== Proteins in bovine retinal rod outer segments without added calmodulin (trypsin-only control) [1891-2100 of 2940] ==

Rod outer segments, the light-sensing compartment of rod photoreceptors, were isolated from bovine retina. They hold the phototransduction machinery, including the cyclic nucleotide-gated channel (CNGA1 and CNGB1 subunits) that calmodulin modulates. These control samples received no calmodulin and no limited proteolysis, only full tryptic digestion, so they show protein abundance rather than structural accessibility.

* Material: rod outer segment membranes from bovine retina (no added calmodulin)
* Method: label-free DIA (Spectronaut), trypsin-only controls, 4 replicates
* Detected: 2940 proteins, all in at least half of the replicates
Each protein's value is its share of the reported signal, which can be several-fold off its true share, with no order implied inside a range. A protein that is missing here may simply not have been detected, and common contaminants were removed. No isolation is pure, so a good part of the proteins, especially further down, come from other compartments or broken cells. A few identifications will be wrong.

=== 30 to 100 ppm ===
id,name
A0A3Q1LH04,
A0A3Q1LLJ9,
ACADVL,"Very long-chain specific acyl-CoA dehydrogenase, mitochondrial"
COPS8,COP9 signalosome complex subunit 8
ENOSF1,Mitochondrial enolase superfamily member 1
ESYT1,Extended synaptotagmin-1
HNRNPF,Heterogeneous nuclear ribonucleoprotein F
HSBP1,Heat shock factor-binding protein 1
HSPH1,Heat shock protein 105 kDa
ISYNA1,Inositol-3-phosphate synthase 1
LINGO1,Leucine rich repeat and Ig domain containing 1
NPM1,Nucleophosmin
PARP1,Poly [ADP-ribose] polymerase
SLC39A7,Zinc transporter SLC39A7
SNRPD3,Small nuclear ribonucleoprotein Sm D3
STXBP2,Syntaxin-binding protein 1
TOMM40,Mitochondrial import receptor subunit TOM40 homolog
TRHDE,Thyrotropin-releasing hormone-degrading ectoenzyme
UMAD1,UBAP1-MVB12-associated (UMA) domain containing 1

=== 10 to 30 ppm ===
gene,protein
A0A3Q1LJ33,
A0A3Q1LRU3,
A0A3Q1M2E5,
A0A3Q1M3I6,
ABCA5,Cholesterol transporter ABCA5
ABCC5,ATP binding cassette subfamily C member 5
ABHD11,sn-1-specific diacylglycerol lipase ABHD11
ABHD17C,Alpha/beta hydrolase domain-containing protein 17C
ABLIM1,Actin binding LIM protein 1
ACAA2,"3-ketoacyl-CoA thiolase, mitochondrial"
ACADS,"Short-chain specific acyl-CoA dehydrogenase, mitochondrial"
ACOX1,Peroxisomal acyl-coenzyme A oxidase 1
ACP2,Lysosomal acid phosphatase
ADGRL2,Adhesion G protein-coupled receptor L2
AKAP7,A-kinase anchoring protein 7
ALDH1A1,Aldehyde dehydrogenase 1A1
ALYREF,THO complex subunit 4
APOA2,Apolipoprotein A-II
APOH,Beta-2-glycoprotein 1
ARL6,ADP-ribosylation factor-like protein 6
ASTN1,Astrotactin 1
BBS4,BBSome complex member BBS4
CACNG3,Voltage-dependent calcium channel gamma-3 subunit
CACYBP,Calcyclin-binding protein
CAP2,Adenylyl cyclase-associated protein
CAPN2,Calpain-2 catalytic subunit
CASK,Peripheral plasma membrane protein CASK
CCDC28B,Coiled-coil domain containing 28B
CD276,CD276 antigen
CFAP20,Cilia- and flagella-associated protein 20
CKM,Creatine kinase M-type
CLIC4,Chloride intracellular channel protein 4
CNN3,Calponin-3
COPS3,COP9 signalosome complex subunit 3
CP,ferroxidase
CPT2,"Carnitine O-palmitoyltransferase 2, mitochondrial"
CRK,Adapter molecule crk
CRX,Cone-rod homeobox protein
CRYBB2,Beta-crystallin B2
CSNK2B,Casein kinase II subunit beta
CYRIA,CYFIP-related Rac1 interactor A
CZIB,CXXC motif containing zinc binding protein
DBNL,Drebrin-like protein
DBT,"Lipoamide acyltransferase component of branched-chain alpha-keto acid dehydrogenase complex, mitochondrial"
DENR,Density-regulated protein
DMD,Dystrophin
DPP4,Dipeptidyl peptidase 4
DPY19L1,Dpy-19 like C-mannosyltransferase 1
E1BG62,
E1BKE3,
EDF1,Endothelial differentiation-related factor 1
EEF1D,Elongation factor 1-delta
EFNB2,Ephrin-B2
EHD1,EH domain-containing protein 1
EIF1,Eukaryotic translation initiation factor 1
EIF3I,Eukaryotic translation initiation factor 3 subunit I
EMC10,ER membrane protein complex subunit 10
EPB41L5,Band 4.1-like protein 5
EXOC2,Exocyst complex component 2
F1MWH2,
F1MX14,
FAAH,Fatty-acid amide hydrolase 1
FAHD1,"Oxaloacetate tautomerase FAHD1, mitochondrial"
FAM234B,Family with sequence similarity 234 member B
FBL,Fibrillarin
FGA,Fibrinogen alpha chain
FLNA,Filamin A
FRZB,Secreted frizzled-related protein 3
FUBP1,Far upstream element-binding protein 1
GALNT1,Polypeptide N-acetylgalactosaminyltransferase 1
GHDC,GH3 domain containing
GMPPB,Mannose-1-phosphate guanylyltransferase catalytic subunit beta
GOSR2,Golgi SNAP receptor complex member 2
GRIA2,Glutamate receptor
GRM1,Metabotropic glutamate receptor 1
GSK3B,Glycogen synthase kinase-3 beta
GULP1,PTB domain-containing engulfment adapter protein 1
HM13,Histocompatibility minor 13
HMGCL,"Hydroxymethylglutaryl-CoA lyase, mitochondrial"
HPX,Hemopexin
IFT140,Intraflagellar transport protein 140 homolog
ILK,Scaffold protein ILK
IPO5,Importin 5
KCNAB2,Voltage-gated potassium channel subunit beta-2
KCNC1,Potassium voltage-gated channel subfamily C member 1
KDSR,3-ketodihydrosphingosine reductase
KIF5A,Kinesin family member 5A
KLHL41,Kelch-like protein 41
KRT18,Keratin 18
MACROD1,ADP-ribose glycohydrolase MACROD1
MAK,non-specific serine/threonine protein kinase
MAN2A1,Alpha-mannosidase
MAOB,Amine oxidase [flavin-containing] B
MAP1S,Microtubule-associated protein 1S
MAP2K4,Dual specificity mitogen-activated protein kinase kinase 4
MAP7D1,MAP7 domain containing 1
MARS1,"Methionine--tRNA ligase, cytoplasmic"
MECR,"Enoyl-[acyl-carrier-protein] reductase, mitochondrial"
MLYCD,"Malonyl-CoA decarboxylase, mitochondrial"
MRPL12,Large ribosomal subunit protein bL12m
MSI1,RNA-binding protein Musashi homolog 1
MT-ND5,NADH-ubiquinone oxidoreductase chain 5
MYDGF,Myeloid-derived growth factor
MYO1C,Unconventional myosin-Ic
NAPEPLD,N-acyl-phosphatidylethanolamine-hydrolyzing phospholipase D
NCDN,Neurochondrin
NMRAL1,NmrA-like family domain-containing protein 1
NQO2,Ribosyldihydronicotinamide dehydrogenase [quinone]
NUTF2,Nuclear transport factor 2
OPA3,Mitochondrial optic atrophy 3 protein isoform b
OPTN,Optineurin
PAK2,non-specific serine/threonine protein kinase
PALM3,Paralemmin 3
PAM,Peptidyl-glycine alpha-amidating monooxygenase
PCDH9,Protocadherin 9
PCNP,PEST proteolytic signal-containing nuclear protein
PDAP1,PDGFA associated protein 1
PDGFRA,Platelet-derived growth factor receptor alpha
PEX3,Peroxisomal biogenesis factor 3
PIGK,GPI-anchor transamidase
PIGS,Phosphatidylinositol glycan anchor biosynthesis class S
PLPBP,Pyridoxal phosphate homeostasis protein
PLSCR4,Phospholipid scramblase
PLXDC2,Plexin domain containing 2
POFUT1,GDP-fucose protein O-fucosyltransferase 1
PPP1R16A,Protein phosphatase 1 regulatory subunit 16A
PPT1,Palmitoyl-protein thioesterase 1
PRKRA,Interferon-inducible double-stranded RNA-dependent protein kinase activator A
PSMC3,"Proteasome 26S subunit, ATPase 3"
PSMD7,26S proteasome non-ATPase regulatory subunit 7
PSMD9,26S proteasome non-ATPase regulatory subunit 9
PTPRF,Receptor-type tyrosine-protein phosphatase F
PTRH2,"Peptidyl-tRNA hydrolase 2, mitochondrial"
PVALB,Parvalbumin alpha
Q1LZF3,UPF0449 protein C19orf25 homolog
Q5E943,Protein C1orf43 homolog
RAB34,"RAB34, member RAS onco family"
RAB39A,"RAB39A, member RAS onco family"
RARS1,"Arginine--tRNA ligase, cytoplasmic"
RBBP4,Histone-binding protein RBBP4
RD3L,RD3 like
REEP2,Receptor expression-enhancing protein 2
RGS7,Regulator of G-protein signaling 7
RHPN2,Rhophilin-2
RPL5,Large ribosomal subunit protein uL18
SAR1A,Small COPII coat GTPase SAR1A
SARAF,Store-operated calcium entry-associated regulatory factor
SARM1,NAD(+) hydrolase SARM1
SAT2,Thialysine N-epsilon-acetyltransferase
SEC13,Protein SEC13 homolog
SEC24C,"SEC24 homolog C, COPII coat complex component"
SEC63,"SEC63 homolog, protein translocation regulator"
SEZ6L2,Seizure 6-like protein 2
SGPL1,sphinganine-1-phosphate aldolase
SH3BP5L,SH3 domain-binding protein 5-like
SHMT2,"Serine hydroxymethyltransferase, mitochondrial"
SIRT2,NAD-dependent protein deacetylase sirtuin-2
SLC29A1,Solute carrier family 29 member 1
SLC35B2,Adenosine 3'-phospho 5'-phosphosulfate transporter 1
SLC39A10,Solute carrier family 39 member 10
SLITRK2,SLIT and NTRK like family member 2
SMPD3,Sphingomyelin phosphodiesterase 3
SORL1,Sortilin-related receptor
SPART,Spartin
STUM,"Stum, mechanosensory transduction mediator homolog"
STX2,Syntaxin 2
SYNCRIP,Synaptotagmin binding cytoplasmic RNA interacting protein
SYNJ2BP,Synaptojanin-2-binding protein
SYT12,Synaptotagmin-12
SYT3,Synaptotagmin 3
SYT6,Synaptotagmin 6
TAGLN2,Transgelin-2
TAX1BP3,Tax1-binding protein 3
TCP11L1,T-complex 11 like 1
TIMM13,Mitochondrial import inner membrane translocase subunit
TJP1,Zona occludens protein 1
TLN1,Talin 1
TMCC2,TMCC2 protein
TOR1AIP2,TOR1AIP2 protein
TPM4,Tropomyosin alpha-4 chain
TRAPPC6B,Trafficking protein particle complex subunit 6B
TRIM2,Tripartite motif-containing protein 2
TXN2,"Thioredoxin, mitochondrial"
VAC14,Protein VAC14 homolog
VIPR2,Vasoactive intestinal polypeptide receptor 2
VLDLR,Very low-density lipoprotein receptor
VMA22,Vacuolar ATPase assembly protein VMA22
WDFY1,WD repeat and FYVE domain-containing protein 1
WDR37,WD repeat-containing protein 37
ZDHHC17,Palmitoyltransferase
ZW10,Centromere/kinetochore protein zw10 homolog